== Chlamydomonas reinhardtii CHLRE_06g288800v5 (Uncharacterized protein) ==

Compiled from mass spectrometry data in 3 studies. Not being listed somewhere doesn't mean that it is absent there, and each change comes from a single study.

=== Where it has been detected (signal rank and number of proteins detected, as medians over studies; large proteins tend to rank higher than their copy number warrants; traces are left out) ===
cultured cells: rank 3100 of 6200 (2 studies, 3000 to 3200)

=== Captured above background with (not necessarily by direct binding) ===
anti-HA pull-downs of plastid ribosomes (uL5c-HA) from Chlamydomonas reinhardtii CC-1690 cells vs anti-HA pull-downs from Chlamydomonas reinhardtii CC-1690 cells without HA-tagged protein | uL5c-HA pull-down vs untagged control, both after 15 min at 40 °C | quantified only in L5-HA 15 min heat (n=3)
anti-HA pull-downs of plastid ribosomes (uL5c-HA) from Chlamydomonas reinhardtii CC-1690 cells vs anti-HA pull-downs from Chlamydomonas reinhardtii CC-1690 cells without HA-tagged protein | uL5c-HA pull-down vs untagged control, both after 180 min at 40 °C | quantified only in L5-HA 180 min heat (n=3)